== Caenorhabditis elegans tspo-1 (TspO/MBR family protein) ==

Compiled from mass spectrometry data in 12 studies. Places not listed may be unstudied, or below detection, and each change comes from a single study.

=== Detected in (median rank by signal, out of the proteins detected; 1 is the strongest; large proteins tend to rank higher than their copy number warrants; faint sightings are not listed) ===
* gonad  #700 of 2500 (1 study)
* whole organism  #1100 of 4300 (4 studies, 300 to 2000)
* intestine  #800 of 2100 (1 study)
* whole body  #1000 of 3200 (2 studies, 600 to 1500)
* L4 larva  #830 of 1700 (1 study)
* whole animal  #1900 of 5500 (2 studies, 1000 to 2700)

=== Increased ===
* adult day 10 vs adult day 1 — single whole adult Caenorhabditis elegans worms — 1.7-fold (n=10)
* adult day 10 vs adult day 5 — single whole adult Caenorhabditis elegans worms — 1.9-fold (n=10)

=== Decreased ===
* day 6 vs day 0, wild type — insoluble protein aggregates from Caenorhabditis elegans — 1.5-fold (n=3)